**Gallus gallus B-TFIID TATA-box binding protein associated factor 1 (BTAF1)**

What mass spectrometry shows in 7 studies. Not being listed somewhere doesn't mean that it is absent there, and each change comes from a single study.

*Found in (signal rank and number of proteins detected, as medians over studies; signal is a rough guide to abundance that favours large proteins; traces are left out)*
- DT40 cells; no. 400 of 5100 (2 studies, 340 to 450)
- bursa of Fabricius (Gallus gallus with Reticuloendotheliosis virus); no. 500 of 5600 (1 study)
- midbrain; no. 1900 of 5800 (1 study)
- chondrogenic micromass culture; no. 2900 of 5900 (1 study)
- brain; no. 3500 of 6300 (1 study)

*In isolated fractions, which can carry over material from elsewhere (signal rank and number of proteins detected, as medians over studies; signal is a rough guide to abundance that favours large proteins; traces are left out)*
- DT40 cells, chromatin; no. 340 of 4200 (1 study)

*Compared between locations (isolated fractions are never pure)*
- Gallus gallus embryo cells; migrasomes (collagen) vs cell body: 1.4× lower (n=3)